**ATPase family AAA domain-containing protein 2B (I79_003338) in Cricetulus griseus [G3GZP6]**

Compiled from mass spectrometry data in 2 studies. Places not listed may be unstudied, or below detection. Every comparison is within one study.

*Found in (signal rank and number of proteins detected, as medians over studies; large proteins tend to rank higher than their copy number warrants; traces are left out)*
CHO-K1 cells | rank 2300 of 5500 (1 study)
CHO-K1GS cells | rank 2400 of 4700 (1 study)

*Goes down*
non-antibody-producing CHO-K1GS cells grown in shake-flask culture; stationary phase (168 h) vs exponential growth phase (96 h): quantified only in Exponential (n=4)